Title: Proteome of mock-infected primary human nasal epithelium differentiated at air–liquid interface (1 to 536 of 4295)

Primary nasal epithelial cells from adult surgical donors were grown on transwell membranes and then kept at an air–liquid interface until they formed a differentiated airway epithelium with ciliated and secretory cells. These cultures served as the uninfected controls in a SARS-CoV-2 infection study: they were mock-inoculated with medium and harvested 72 h later as whole-cell lysates.

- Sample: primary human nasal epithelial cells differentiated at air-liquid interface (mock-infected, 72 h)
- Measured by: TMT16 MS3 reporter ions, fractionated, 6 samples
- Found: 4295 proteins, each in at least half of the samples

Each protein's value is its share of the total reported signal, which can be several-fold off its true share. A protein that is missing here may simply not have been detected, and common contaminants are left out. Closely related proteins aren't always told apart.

Gene name	Name	Abundance (%)
H2BC21/H2BC11	Histone H2B type 2-E	2.1
KRT19	Keratin, type I cytoskeletal 19	1.7
HSPA8	Heat shock cognate 71 kDa protein	1.2
KRT8	Keratin, type II cytoskeletal 8	1.2
HSP90AA1	Heat shock protein HSP 90-alpha	1.1
EEF1A1P5/EEF1A1	Putative elongation factor 1-alpha-like 3	1
GAPDH	Glyceraldehyde-3-phosphate dehydrogenase	0.98
ACTB	Actin, cytoplasmic 1	0.98
PRDX1	Peroxiredoxin-1	0.87
KRT18	Keratin, type I cytoskeletal 18	0.82
PLEC	Plectin	0.82
H2AC6/H2AC25/H2AC4	Histone H2A type 1-C	0.81
HSPA1A/HSPA1B	Heat shock 70 kDa protein 1A	0.81
TUBA1A/TUBA3D/TUBA3C	Tubulin alpha-1A chain	0.78
EZR	Ezrin	0.77
H3-3A	Histone H3.3	0.77
ENO1	Alpha-enolase	0.77
ANXA2/ANXA2P2	Annexin A2	0.76
GSTA1	Glutathione S-transferase A1	0.75
PKM	Pyruvate kinase PKM	0.71
ALDH3A1	Aldehyde dehydrogenase, dimeric NADP-preferring	0.67
TUBB4B/TUBB4A	Tubulin beta-4B chain	0.67
ANXA1	Annexin A1	0.65
TPPP3	Tubulin polymerization-promoting protein family member 3	0.53
ALDOA	Fructose-bisphosphate aldolase A	0.51
ADH7	All-trans-retinol dehydrogenase [NAD(+)] ADH7	0.48
AHNAK	Neuroblast differentiation-associated protein AHNAK	0.48
ALDH1A1	Aldehyde dehydrogenase 1A1	0.47
KRT7	Keratin, type II cytoskeletal 7	0.47
S100A11	Protein S100-A11	0.46
H1-3	Histone H1.3	0.45
H4C1	Histone H4	0.44
BPIFB1	BPI fold-containing family B member 1	0.43
YWHAE	14-3-3 protein epsilon	0.43
TKT	Transketolase	0.4
PGK1	Phosphoglycerate kinase 1	0.4
CAPS	Calcyphosin	0.4
ATP5F1A	ATP synthase F(1) complex subunit alpha, mitochondrial	0.39
ACTN4	Alpha-actinin-4	0.39
HSPD1	60 kDa heat shock protein, mitochondrial	0.39
HSPB1	Heat shock protein beta-1	0.38
GSN	Gelsolin	0.35
UBA1	Ubiquitin-like modifier-activating enzyme 1	0.35
MYH14	Myosin-14	0.34
CLTC	Clathrin heavy chain 1	0.33
ATP1A1	Sodium/potassium-transporting ATPase subunit alpha-1	0.33
HSP90AB1	Heat shock protein HSP 90-beta	0.32
LMNA	Prelamin-A/C	0.31
CROCC	Rootletin	0.31
P4HB	Protein disulfide-isomerase	0.3
AKR1C1	Aldo-keto reductase family 1 member C1	0.3
PRDX5	Peroxiredoxin-5, mitochondrial	0.29
TPI1	Triosephosphate isomerase	0.29
SPTAN1	Spectrin alpha chain, non-erythrocytic 1	0.28
ANXA5	Annexin A5	0.27
MYH9	Myosin-9	0.26
HSP90B1	Endoplasmin	0.26
ADH1C/ADH1A	Alcohol dehydrogenase 1C	0.25
SOD1	Superoxide dismutase [Cu-Zn]	0.25
HSPE1	10 kDa heat shock protein, mitochondrial	0.25
ALOX15	Polyunsaturated fatty acid lipoxygenase ALOX15	0.24
HNRNPK	Heterogeneous nuclear ribonucleoprotein K	0.24
HNRNPU	Heterogeneous nuclear ribonucleoprotein U	0.24
HSPA5	Endoplasmic reticulum chaperone BiP	0.24
EEF2	Elongation factor 2	0.24
CALR	Calreticulin	0.23
CFL1	Cofilin-1	0.23
DYNC1H1	Cytoplasmic dynein 1 heavy chain 1	0.23
PPIA	Peptidyl-prolyl cis-trans isomerase A	0.23
PFN1	Profilin-1	0.23
NCL	Nucleolin	0.22
MUC5AC	Mucin-5AC	0.22
MUC5B	Mucin-5B	0.22
CTSD	Cathepsin D	0.22
LGALS3	Galectin-3	0.22
PDIA3	Protein disulfide-isomerase A3	0.21
EPHX1	Epoxide hydrolase 1	0.21
PPL	Periplakin	0.21
SPATA18	Mitochondria-eating protein	0.21
CROCC2	Ciliary rootlet coiled-coil protein 2	0.2
VCP	Transitional endoplasmic reticulum ATPase	0.2
PGAM1	Phosphoglycerate mutase 1	0.2
PGD	6-phosphogluconate dehydrogenase, decarboxylating	0.2
HADHA	Trifunctional enzyme subunit alpha, mitochondrial	0.2
SELENBP1	Methanethiol oxidase	0.2
SLPI	Antileukoproteinase	0.2
CLIC1	Chloride intracellular channel protein 1	0.2
NQO1	NAD(P)H dehydrogenase [quinone] 1	0.19
ACO2	Aconitate hydratase, mitochondrial	0.19
SPTBN1	Spectrin beta chain, non-erythrocytic 1	0.19
TALDO1	Transaldolase	0.19
MVP	Major vault protein	0.18
ATP5F1B	ATP synthase F(1) complex subunit beta, mitochondrial	0.18
ANXA4	Annexin A4	0.18
DSP	Desmoplakin	0.18
MDH2	Malate dehydrogenase, mitochondrial	0.18
FASN	Fatty acid synthase	0.18
RPS2	Small ribosomal subunit protein uS5	0.18
HNRNPA2B1	Heterogeneous nuclear ribonucleoproteins A2/B1	0.17
CES1	Liver carboxylesterase 1	0.17
PIGR	Polymeric immunoglobulin receptor	0.17
PDCD6IP	Programmed cell death 6-interacting protein	0.17
SAMHD1	Deoxynucleoside triphosphate triphosphohydrolase SAMHD1	0.17
MDH1	Malate dehydrogenase, cytoplasmic	0.16
NME2/NME1	Nucleoside diphosphate kinase B	0.16
GSTP1	Glutathione S-transferase P	0.16
SLC25A6	ADP/ATP translocase 3	0.16
NPM1	Nucleophosmin	0.16
WDR1	WD repeat-containing protein 1	0.16
HNRNPM	Heterogeneous nuclear ribonucleoprotein M	0.16
XRCC5	X-ray repair cross-complementing protein 5	0.15
TUFM	Elongation factor Tu, mitochondrial	0.15
RPL7	Large ribosomal subunit protein uL30	0.15
GNB2	Guanine nucleotide-binding protein G(I)/G(S)/G(T) subunit beta-2	0.15
POR	NADPH--cytochrome P450 reductase	0.15
NHERF1	Na(+)/H(+) exchange regulatory cofactor NHE-RF1	0.15
VDAC1	Non-selective voltage-gated ion channel VDAC1	0.15
HSPA4	Heat shock 70 kDa protein 4	0.14
GPI	Glucose-6-phosphate isomerase	0.14
CRIP1	Cysteine-rich protein 1	0.14
YWHAZ	14-3-3 protein zeta/delta	0.14
CCT8	T-complex protein 1 subunit theta	0.14
IQGAP1	Ras GTPase-activating-like protein IQGAP1	0.14
HMGB1/HMGB1P1	High mobility group protein B1	0.14
IDH1	Isocitrate dehydrogenase [NADP] cytoplasmic	0.14
RPL18A	Large ribosomal subunit protein eL20	0.14
AKR1A1	Aldo-keto reductase family 1 member A1	0.14
RUVBL1	RuvB-like 1	0.14
UGP2	UTP--glucose-1-phosphate uridylyltransferase	0.14
EPPK1	Epiplakin	0.14
RPS27A/UBB/UBC	Ubiquitin-ribosomal protein eS31 fusion protein	0.13
RUVBL2	RuvB-like 2	0.13
FLNA	Filamin-A	0.13
PRKDC	DNA-dependent protein kinase catalytic subunit	0.13
CCT3	T-complex protein 1 subunit gamma	0.13
HNRNPR	Heterogeneous nuclear ribonucleoprotein R	0.13
DNAH5	Dynein axonemal heavy chain 5	0.13
C3	Complement C3	0.13
PRDX2	Peroxiredoxin-2	0.13
RAN	GTP-binding nuclear protein Ran	0.13
CSTB	Cystatin-B	0.13
PEBP1	Phosphatidylethanolamine-binding protein 1	0.13
GSR	Glutathione reductase, mitochondrial	0.13
LMNB2	Lamin-B2	0.13
CAST	Calpastatin	0.13
RPS6	Small ribosomal subunit protein eS6	0.12
RPL7A	Large ribosomal subunit protein eL8	0.12
HADHB	Trifunctional enzyme subunit beta, mitochondrial	0.12
CCT2	T-complex protein 1 subunit beta	0.12
CLIC6	Chloride intracellular channel protein 6	0.12
CTNNA1	Catenin alpha-1	0.12
RRBP1	Ribosome-binding protein 1	0.12
PHB2	Prohibitin-2	0.12
ALDH3B1	Aldehyde dehydrogenase family 3 member B1	0.12
PYGB	Glycogen phosphorylase, brain form	0.12
PRDX6	Peroxiredoxin-6	0.12
LDHB	L-lactate dehydrogenase B chain	0.12
MACROH2A1	Core histone macro-H2A.1	0.12
PARK7	Parkinson disease protein 7	0.12
LAP3	Cytosol aminopeptidase	0.12
ERICH3	Glutamate-rich protein 3	0.12
HK1	Hexokinase-1	0.12
H1-0	Histone H1.0	0.11
LASP1	LIM and SH3 domain protein 1	0.11
RAB1A	Ras-related protein Rab-1A	0.11
PSME2	Proteasome activator complex subunit 2	0.11
PSME1	Proteasome activator complex subunit 1	0.11
VCL	Vinculin	0.11
RPS3	Small ribosomal subunit protein uS3	0.11
CKB	Creatine kinase B-type	0.11
ATP2A2	Sarcoplasmic/endoplasmic reticulum calcium ATPase 2	0.11
CCT4	T-complex protein 1 subunit delta	0.11
MYOF	Myoferlin	0.11
RPN1	Dolichyl-diphosphooligosaccharide--protein glycosyltransferase subunit 1	0.11
UGDH	UDP-glucose 6-dehydrogenase	0.11
PPP6R2	Serine/threonine-protein phosphatase 6 regulatory subunit 2	0.11
RPS24	Small ribosomal subunit protein eS24	0.11
PDIA4	Protein disulfide-isomerase A4	0.11
RPS3A	Small ribosomal subunit protein eS1	0.11
HSPH1	Heat shock protein 105 kDa	0.11
ADH5	Alcohol dehydrogenase class-3	0.11
PYGL	Glycogen phosphorylase, liver form	0.11
SFPQ	Splicing factor, proline- and glutamine-rich	0.11
FLNB	Filamin-B	0.11
RNPEP	Aminopeptidase B	0.1
CAP1	Adenylyl cyclase-associated protein 1	0.1
CBR1	Carbonyl reductase [NADPH] 1	0.1
RPL3	Large ribosomal subunit protein uL3	0.1
HSPA9	Stress-70 protein, mitochondrial	0.1
RPL13A	Large ribosomal subunit protein uL13	0.1
TAGLN2	Transgelin-2	0.1
CAND1	Cullin-associated NEDD8-dissociated protein 1	0.1
RPS4X	Small ribosomal subunit protein eS4, X isoform	0.1
VDAC2	Non-selective voltage-gated ion channel VDAC2	0.1
DHX9	ATP-dependent RNA helicase A	0.1
ATP5IF1	ATPase inhibitor, mitochondrial	0.1
GANAB	Neutral alpha-glucosidase AB	0.1
KTN1	Kinectin	0.1
SERPINB5	Serpin B5	0.1
RPL29	Large ribosomal subunit protein eL29	0.1
LDHA	L-lactate dehydrogenase A chain	0.1
ALCAM	CD166 antigen	0.099
TPM3	Tropomyosin alpha-3 chain	0.099
HNRNPL	Heterogeneous nuclear ribonucleoprotein L	0.099
S100A8	Protein S100-A8	0.099
ST13/ST13P5/ST13P4	Hsc70-interacting protein	0.098
ETFA	Electron transfer flavoprotein subunit alpha, mitochondrial	0.097
FTH1	Ferritin heavy chain	0.097
RPL4	Large ribosomal subunit protein uL4	0.097
CIMAP1B	Ciliary microtubule associated protein 1B	0.097
PCBP1	Poly(rC)-binding protein 1	0.097
ASS1	Argininosuccinate synthase	0.096
RPL15	Large ribosomal subunit protein eL15	0.096
RBMX/RBMXL1	RNA-binding motif protein, X chromosome	0.096
CTNND1	Catenin delta-1	0.096
HINT1	Adenosine 5'-monophosphoramidase HINT1	0.096
COX4I1	Cytochrome c oxidase subunit 4 isoform 1, mitochondrial	0.095
PPIB	Peptidyl-prolyl cis-trans isomerase B	0.095
STIP1	Stress-induced-phosphoprotein 1	0.095
NUDC	Nuclear migration protein nudC	0.095
ALDH9A1	4-trimethylaminobutyraldehyde dehydrogenase	0.095
TCP1	T-complex protein 1 subunit alpha	0.095
H1-5	Histone H1.5	0.094
XRCC6	X-ray repair cross-complementing protein 6	0.094
CNDP2	Cytosolic non-specific dipeptidase	0.094
S100A6	Protein S100-A6	0.094
RPL28	Large ribosomal subunit protein eL28	0.093
CAPN1	Calpain-1 catalytic subunit	0.092
SSB	Lupus La protein	0.092
VDAC3	Non-selective voltage-gated ion channel VDAC3	0.092
ILF3	Interleukin enhancer-binding factor 3	0.092
LMNB1	Lamin-B1	0.091
DDX17	Probable ATP-dependent RNA helicase DDX17	0.09
KHSRP	Far upstream element-binding protein 2	0.089
RPL31	Large ribosomal subunit protein eL31	0.088
CCT6A	T-complex protein 1 subunit zeta	0.088
AHCY	Adenosylhomocysteinase	0.088
CCT7	T-complex protein 1 subunit eta	0.087
BCAP31	B-cell receptor-associated protein 31	0.087
GCLC	Glutamate--cysteine ligase catalytic subunit	0.086
RPL8	Large ribosomal subunit protein uL2	0.086
GLUD1/GLUD2	Glutamate dehydrogenase 1, mitochondrial	0.086
BLVRB	Flavin reductase (NADPH)	0.086
EIF3A	Eukaryotic translation initiation factor 3 subunit A	0.085
FABP5	Fatty acid-binding protein 5	0.085
RACK1	Small ribosomal subunit protein RACK1	0.084
RPS5	Small ribosomal subunit protein uS7	0.084
MIF	Macrophage migration inhibitory factor	0.084
NONO	Non-POU domain-containing octamer-binding protein	0.083
CS	Citrate synthase, mitochondrial	0.082
NPEPPS	Puromycin-sensitive aminopeptidase	0.082
CDC42	Cell division control protein 42 homolog	0.082
SET/SETSIP	Protein SET	0.082
RSPH1	Radial spoke head 1 homolog	0.081
RPL12	Large ribosomal subunit protein uL11	0.081
IDH2	Isocitrate dehydrogenase [NADP], mitochondrial	0.081
RPL23	Large ribosomal subunit protein uL14	0.08
RPS16	Small ribosomal subunit protein uS9	0.08
CTSB	Cathepsin B	0.079
JUP	Junction plakoglobin	0.079
SFN	14-3-3 protein sigma	0.079
DYNC2H1	Cytoplasmic dynein 2 heavy chain 1	0.079
RPL19	Large ribosomal subunit protein eL19	0.079
MT-CO2	Cytochrome c oxidase subunit 2	0.078
PRPF8	Pre-mRNA-processing-splicing factor 8	0.078
ATP5F1C	ATP synthase F(1) complex subunit gamma, mitochondrial	0.078
NANS	N-acetylneuraminate-9-phosphate synthase	0.078
ARHGAP18	Rho GTPase-activating protein 18	0.078
ARF3	ADP-ribosylation factor 3	0.078
RPS12	Small ribosomal subunit protein eS12	0.077
G6PD	Glucose-6-phosphate 1-dehydrogenase	0.077
CAT	Catalase	0.077
RPL6	Large ribosomal subunit protein eL6	0.077
LGALS7	Galectin-7	0.076
SERPINB1	Leukocyte elastase inhibitor	0.076
TNC	Tenascin	0.076
RAB11B/RAB11A	Ras-related protein Rab-11B	0.075
LRPPRC	Leucine-rich PPR motif-containing protein, mitochondrial	0.075
CCDC170	Coiled-coil domain-containing protein 170	0.075
CANX	Calnexin	0.074
RPL10	Large ribosomal subunit protein uL16	0.074
FMO3	Flavin-containing monooxygenase 3	0.074
RPS9	Small ribosomal subunit protein uS4	0.074
SDHA	Succinate dehydrogenase [ubiquinone] flavoprotein subunit, mitochondrial	0.074
EPRS1	Bifunctional glutamate/proline--tRNA ligase	0.073
CTNNB1	Catenin beta-1	0.073
ATP1B1	Sodium/potassium-transporting ATPase subunit beta-1	0.073
HNRNPA1/HNRNPA1L2	Heterogeneous nuclear ribonucleoprotein A1	0.072
TGM2	Protein-glutamine gamma-glutamyltransferase 2	0.072
RPS18	Small ribosomal subunit protein uS13	0.072
UQCRC2	Cytochrome b-c1 complex subunit 2, mitochondrial	0.072
ATP5PO	ATP synthase peripheral stalk subunit OSCP, mitochondrial	0.072
SOD2	Superoxide dismutase [Mn], mitochondrial	0.072
PHB1	Prohibitin 1	0.072
VAPA	Vesicle-associated membrane protein-associated protein A	0.072
PTBP1	Polypyrimidine tract-binding protein 1	0.072
COPA	Coatomer subunit alpha	0.071
LTA4H	Leukotriene A-4 hydrolase	0.071
RPL5	Large ribosomal subunit protein uL18	0.07
TPT1	Translationally-controlled tumor protein	0.07
ARPC2	Actin-related protein 2/3 complex subunit 2	0.07
SRI	Sorcin	0.07
HNRNPC	Heterogeneous nuclear ribonucleoproteins C1/C2	0.07
FH	Fumarate hydratase, mitochondrial	0.069
AK1	Adenylate kinase isoenzyme 1	0.069
ACTR3	Actin-related protein 3	0.069
GSS	Glutathione synthetase	0.069
GDI2	Rab GDP dissociation inhibitor beta	0.069
PDLIM1	PDZ and LIM domain protein 1	0.068
RPL17	Large ribosomal subunit protein uL22	0.068
FDXR	NADPH:adrenodoxin oxidoreductase, mitochondrial	0.068
MT1X	Metallothionein-1X	0.068
TSPO	Translocator protein	0.068
SLC25A24	Mitochondrial adenyl nucleotide antiporter SLC25A24	0.068
RPL14	Large ribosomal subunit protein eL14	0.068
RPS19	Small ribosomal subunit protein eS19	0.067
SQOR	Sulfide:quinone oxidoreductase, mitochondrial	0.067
EIF4A1	Eukaryotic initiation factor 4A-I	0.067
GLOD4	Glyoxalase domain-containing protein 4	0.067
IMMT	MICOS complex subunit MIC60	0.067
FUBP1	Far upstream element-binding protein 1	0.067
EML2	Echinoderm microtubule-associated protein-like 2	0.067
SLC25A3	Solute carrier family 25 member 3	0.067
FTL	Ferritin light chain	0.066
DNAH9	Dynein axonemal heavy chain 9	0.066
PSMA6	Proteasome subunit alpha type-6	0.066
CD9	CD9 antigen	0.065
GDI1	Rab GDP dissociation inhibitor alpha	0.065
HNRNPUL2	Heterogeneous nuclear ribonucleoprotein U-like protein 2	0.065
PPP2R1A	Serine/threonine-protein phosphatase 2A 65 kDa regulatory subunit A alpha isoform	0.064
RPL35A	Large ribosomal subunit protein eL33	0.064
ALDH7A1	Alpha-aminoadipic semialdehyde dehydrogenase	0.064
CCAR2	Cell cycle and apoptosis regulator protein 2	0.064
RPL13	Large ribosomal subunit protein eL13	0.063
COX5B	Cytochrome c oxidase subunit 5B, mitochondrial	0.063
DDX5	Probable ATP-dependent RNA helicase DDX5	0.063
S100A4	Protein S100-A4	0.063
AP1B1	AP-1 complex subunit beta-1	0.062
HNRNPF	Heterogeneous nuclear ribonucleoprotein F	0.062
EEF1G	Elongation factor 1-gamma	0.062
HDGF	Hepatoma-derived growth factor	0.062
CAPN2	Calpain-2 catalytic subunit	0.062
MAOA	Amine oxidase [flavin-containing] A	0.062
RPS20	Small ribosomal subunit protein uS10	0.062
ANXA7	Annexin A7	0.061
PRDX3	Thioredoxin-dependent peroxide reductase, mitochondrial	0.061
ACADVL	Very long-chain specific acyl-CoA dehydrogenase, mitochondrial	0.061
SCP2	Sterol carrier protein 2	0.061
HNRNPD	Heterogeneous nuclear ribonucleoprotein D0	0.061
TNFSF13B	Tumor necrosis factor ligand superfamily member 13B	0.061
NIBAN2	Protein Niban 2	0.061
IDH3A	Isocitrate dehydrogenase [NAD] subunit alpha, mitochondrial	0.06
RAB10	Ras-related protein Rab-10	0.06
RPS13	Small ribosomal subunit protein uS15	0.06
CYB5A	Cytochrome b5	0.06
PABPC1/PABPC3	Polyadenylate-binding protein 1	0.06
SH3BGRL3	SH3 domain-binding glutamic acid-rich-like protein 3	0.059
UBE2N/UBE2NL	Ubiquitin-conjugating enzyme E2 N	0.059
MYL6	Myosin light polypeptide 6	0.059
ASAH1	Acid ceramidase	0.059
ABCD3	ATP-binding cassette sub-family D member 3	0.059
NDUFA4	Cytochrome c oxidase subunit NDUFA4	0.059
UQCRB	Cytochrome b-c1 complex subunit 7	0.058
RPL24	Large ribosomal subunit protein eL24	0.058
CLTA	Clathrin light chain A	0.058
CCT5	T-complex protein 1 subunit epsilon	0.058
HSPA2	Heat shock-related 70 kDa protein 2	0.058
RPS11	Small ribosomal subunit protein uS17	0.058
HSD17B4	Peroxisomal multifunctional enzyme type 2	0.058
NIBAN1	Protein Niban 1	0.058
CD59	CD59 glycoprotein	0.058
LGALS3BP	Galectin-3-binding protein	0.057
RNH1	Ribonuclease inhibitor	0.057
PGM2	Phosphopentomutase	0.057
CAPN13	Calpain-13	0.057
DLD	Dihydrolipoyl dehydrogenase, mitochondrial	0.056
COPB2	Coatomer subunit beta'	0.056
CYCS	Cytochrome c	0.056
RPL11	Large ribosomal subunit protein uL5	0.056
AK2	Adenylate kinase 2, mitochondrial	0.056
GNAI2	Guanine nucleotide-binding protein G(i) subunit alpha-2	0.056
RPS7	Small ribosomal subunit protein eS7	0.056
YWHAG	14-3-3 protein gamma	0.056
TECR	Very-long-chain enoyl-CoA reductase	0.055
MAP4	Microtubule-associated protein 4	0.055
PSMA1	Proteasome subunit alpha type-1	0.055
ANXA11	Annexin A11	0.055
UQCRC1	Cytochrome b-c1 complex subunit 1, mitochondrial	0.055
DSTN	Destrin	0.055
NUTF2	Nuclear transport factor 2	0.054
SLC27A2	Long-chain fatty acid transport protein 2	0.054
ERLIN2	Erlin-2	0.054
TSGA10	Testis-specific gene 10 protein	0.054
PRKAR2A	cAMP-dependent protein kinase type II-alpha regulatory subunit	0.054
MLF1	Myeloid leukemia factor 1	0.054
RPL34	Large ribosomal subunit protein eL34	0.054
ATP5PD	ATP synthase peripheral stalk subunit d, mitochondrial	0.054
PHGDH	D-3-phosphoglycerate dehydrogenase	0.054
GOT2	Aspartate aminotransferase, mitochondrial	0.053
CORO1B	Coronin-1B	0.053
TRIM28	Transcription intermediary factor 1-beta	0.053
GLIPR2	Golgi-associated plant pathogenesis-related protein 1	0.053
RPL10A	Large ribosomal subunit protein uL1	0.053
ACOT1/ACOT2	Acyl-coenzyme A thioesterase 1	0.053
SUCLG1	Succinate--CoA ligase [ADP/GDP-forming] subunit alpha, mitochondrial	0.053
ACTR2	Actin-related protein 2	0.052
H1-10	Histone H1.10	0.052
PSMA7	Proteasome subunit alpha type-7	0.052
RPS25	Small ribosomal subunit protein eS25	0.052
BASP1	Brain acid soluble protein 1	0.052
ANXA3	Annexin A3	0.052
DARS1	Aspartate--tRNA ligase, cytoplasmic	0.052
ARHGDIA	Rho GDP-dissociation inhibitor 1	0.051
RARS1	Arginine--tRNA ligase, cytoplasmic	0.051
PLIN3	Perilipin-3	0.05
EIF5A/EIF5AL1/EIF5A2	Eukaryotic translation initiation factor 5A-1	0.05
IFT172	Intraflagellar transport protein 172 homolog	0.05
HNRNPA3	Heterogeneous nuclear ribonucleoprotein A3	0.05
ECH1	Delta(3,5)-Delta(2,4)-dienoyl-CoA isomerase, mitochondrial	0.05
CFAP20	Cilia- and flagella-associated protein 20	0.05
ATP5PB	ATP synthase peripheral stalk subunit b, mitochondrial	0.05
DLST	Dihydrolipoyllysine-residue succinyltransferase component of 2-oxoglutarate dehydrogenase complex, mitochondrial	0.05
GATD3	Glutamine amidotransferase-like class 1 domain-containing protein 3, mitochondrial	0.049
HEXB	Beta-hexosaminidase subunit beta	0.049
MSN	Moesin	0.049
AKR1B10	Aldo-keto reductase family 1 member B10	0.049
LRBA	Lipopolysaccharide-responsive and beige-like anchor protein	0.049
MATR3	Matrin-3	0.049
SCGB1A1	Uteroglobin	0.049
PLS3	Plastin-3	0.049
AIFM1	Apoptosis-inducing factor 1, mitochondrial	0.049
MYO6	Unconventional myosin-VI	0.049
DDX39B	Spliceosome RNA helicase DDX39B	0.049
RAC1/RAC3/RAC2	Ras-related C3 botulinum toxin substrate 1	0.048
DDB1	DNA damage-binding protein 1	0.048
TXN	Thioredoxin	0.048
SEPTIN2	Septin-2	0.048
ANP32A	Acidic leucine-rich nuclear phosphoprotein 32 family member A	0.048
MMP10	Stromelysin-2	0.048
PTGES3	Prostaglandin E synthase 3	0.048
UQCRQ	Cytochrome b-c1 complex subunit 8	0.048
KATNAL2	Katanin p60 ATPase-containing subunit A-like 2	0.047
ACTN1	Alpha-actinin-1	0.047
NUMA1	Nuclear mitotic apparatus protein 1	0.047
PFKP	ATP-dependent 6-phosphofructokinase, platelet type	0.047
NNT	NAD(P) transhydrogenase, mitochondrial	0.047
EFHC1	EF-hand domain-containing protein 1	0.047
PSMA3	Proteasome subunit alpha type-3	0.047
ERP29	Endoplasmic reticulum resident protein 29	0.047
CALM3/CALM2/CALM1	Calmodulin-3	0.047
SLC25A5	ADP/ATP translocase 2	0.047
RPS10	Small ribosomal subunit protein eS10	0.047
ILF2	Interleukin enhancer-binding factor 2	0.046
RSPH9	Radial spoke head protein 9 homolog	0.046
SRSF1	Serine/arginine-rich splicing factor 1	0.046
AGL	Glycogen debranching enzyme	0.046
H2AZ2/H2AZ1	Histone H2A.V	0.046
TNNI3K	Serine/threonine-protein kinase TNNI3K	0.046
SORD	Sorbitol dehydrogenase	0.046
HADH	Hydroxyacyl-coenzyme A dehydrogenase, mitochondrial	0.046
CYB5R1	NADH-cytochrome b5 reductase 1	0.046
NARS1	Asparagine--tRNA ligase, cytoplasmic	0.046
RPL23A	Large ribosomal subunit protein uL23	0.046
SERBP1	SERPINE1 mRNA-binding protein 1	0.046
DBI	Acyl-CoA-binding protein	0.046
SEPTIN7	Septin-7	0.046
HYOU1	Hypoxia up-regulated protein 1	0.045
TRIM29	Tripartite motif-containing protein 29	0.045
VARS1	Valine--tRNA ligase	0.045
H2AX/H2AC1	Histone H2AX	0.045
SF3B3	Splicing factor 3B subunit 3	0.045
PSMA4	Proteasome subunit alpha type-4	0.045
H1-4	Histone H1.4	0.045
TXNRD1	Thioredoxin reductase 1, cytoplasmic	0.045
HNRNPH3	Heterogeneous nuclear ribonucleoprotein H3	0.045
ANXA8	Annexin A8	0.045
GLUL	Glutamine synthetase	0.044
GSTA2	Glutathione S-transferase A2	0.044
RAP1A	Ras-related protein Rap-1A	0.044
H1-2	Histone H1.2	0.044
KPNB1	Importin subunit beta-1	0.044
SRSF3	Serine/arginine-rich splicing factor 3	0.044
MGST1	Microsomal glutathione S-transferase 1	0.044
RAB14	Ras-related protein Rab-14	0.044
SLC25A1	Tricarboxylate transport protein, mitochondrial	0.044
PGRMC1	Membrane-associated progesterone receptor component 1	0.044
AHNAK2	Protein AHNAK2	0.044
EFHD2	EF-hand domain-containing protein D2	0.043
ARPC1B	Actin-related protein 2/3 complex subunit 1B	0.043
S100A9	Protein S100-A9	0.043
PGLS	6-phosphogluconolactonase	0.042
PSMD3	26S proteasome non-ATPase regulatory subunit 3	0.042
RAB7A	Ras-related protein Rab-7a	0.042
RPL9	Large ribosomal subunit protein uL6	0.042
ABHD14B	Putative protein-lysine deacylase ABHD14B	0.042
MARS1	Methionine--tRNA ligase, cytoplasmic	0.042
RPSA	Small ribosomal subunit protein uS2	0.042
SND1	Staphylococcal nuclease domain-containing protein 1	0.042
MTHFD1	C-1-tetrahydrofolate synthase, cytoplasmic	0.042
IFT27	Intraflagellar transport protein 27 homolog	0.042
SCPEP1	Retinoid-inducible serine carboxypeptidase	0.042
DNAJB6	DnaJ homolog subfamily B member 6	0.042
PSMD2	26S proteasome non-ATPase regulatory subunit 2	0.042
ECHS1	Enoyl-CoA hydratase, mitochondrial	0.041
GPD2	Glycerol-3-phosphate dehydrogenase, mitochondrial	0.041
RPS15A	Small ribosomal subunit protein uS8	0.041
AARS1	Alanine--tRNA ligase, cytoplasmic	0.041
CAPNS1	Calpain small subunit 1	0.041
AKR1B1	Aldo-keto reductase family 1 member B1	0.041
CMPK1	UMP-CMP kinase	0.04
ARL3	ADP-ribosylation factor-like protein 3	0.04
SRSF4	Serine/arginine-rich splicing factor 4	0.04
RPL32	Large ribosomal subunit protein eL32	0.04
MACROH2A2	Core histone macro-H2A.2	0.04
RAB6A	Ras-related protein Rab-6A	0.04
RPL21	Large ribosomal subunit protein eL21	0.04
COMT	Catechol O-methyltransferase	0.039
MGST3	Glutathione S-transferase 3, mitochondrial	0.039
PA2G4	Proliferation-associated protein 2G4	0.039
SEPTIN9	Septin-9	0.039
DDX1	ATP-dependent RNA helicase DDX1	0.039
CAPZB	F-actin-capping protein subunit beta	0.039
PGM1	Phosphoglucomutase-1	0.039
SNRPB/SNRPN	Small nuclear ribonucleoprotein-associated proteins B and B'	0.039
NAP1L4	Nucleosome assembly protein 1-like 4	0.039
MYO1B	Unconventional myosin-Ib	0.039
MAT2A	S-adenosylmethionine synthase isoform type-2	0.039
HP1BP3	Heterochromatin protein 1-binding protein 3	0.039
RHOA	Transforming protein RhoA	0.039
CTSC	Dipeptidyl peptidase 1	0.039
PPA1	Inorganic pyrophosphatase	0.038
YWHAB	14-3-3 protein beta/alpha	0.038
SERPINB6	Serpin B6	0.038
CXCL17	C-X-C motif chemokine 17	0.038
CTTN	Src substrate cortactin	0.038
GLO1	Lactoylglutathione lyase	0.038

Alongside histones, heat shock proteins and glycolytic enzymes, the list contains the epithelial keratins KRT8, KRT18, KRT19 and KRT7. Airway-type detoxifying enzymes such as ALDH3A1, GSTA1, ADH7 and ALDH1A1 rank high. Ciliary components (TPPP3, CAPS, rootletin) and the secreted airway protein BPIFB1 show that the cultures contain differentiated ciliated and secretory cells.